## DUF4831 family protein (BT_4382) in Bacteroides thetaiotaomicron [Q89ZJ5]

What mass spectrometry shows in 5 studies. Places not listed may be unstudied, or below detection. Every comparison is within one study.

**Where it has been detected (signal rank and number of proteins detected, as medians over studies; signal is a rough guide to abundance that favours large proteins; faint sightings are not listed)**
• cultured cells (Bacteroides thetaiotaomicron with Agathobacter rectalis) — no. 520 of 2000 (1 study)
• cultured cells — no. 520 of 1900 (4 studies, 280 to 550)

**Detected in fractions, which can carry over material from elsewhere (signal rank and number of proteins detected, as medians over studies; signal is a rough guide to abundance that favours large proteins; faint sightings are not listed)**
• cultured cells, outer membrane vesicles — no. 200 of 760 (1 study)

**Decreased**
• outer membrane vesicles from cultures of Bacteroides thetaiotaomicron VPI-5482; glucose-6-phosphate dehydrogenase (BT1221) deletion vs wild type: 7.3x (n=5)